## Gsap, Gamma-secretase-activating protein, Mus musculus [Q3TCV3]

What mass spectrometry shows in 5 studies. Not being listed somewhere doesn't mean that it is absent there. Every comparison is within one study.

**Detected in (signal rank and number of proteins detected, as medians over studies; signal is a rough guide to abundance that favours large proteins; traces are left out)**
• microglia; no. 3800 of 7400 (3 studies, 2200 to 5800)
• IMG microglial cells; no. 4000 of 8300 (1 study)
• spinal cord macrophages; no. 4500 of 8400 (1 study)
• astrocytes; no. 4200 of 6200 (1 study)

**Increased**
• Compound 27 Elovl1 inhibitor (5 days) vs vehicle — cytoplasmic fraction of bone marrow cells from INR leukemic mice co-cultured with bone marrow endothelial cells — 2.5× (n=3)
• LPS (24 h) vs untreated, in wild type cells — immortalized adult-derived mouse microglial (IMG) cells — 1.5× (n=3)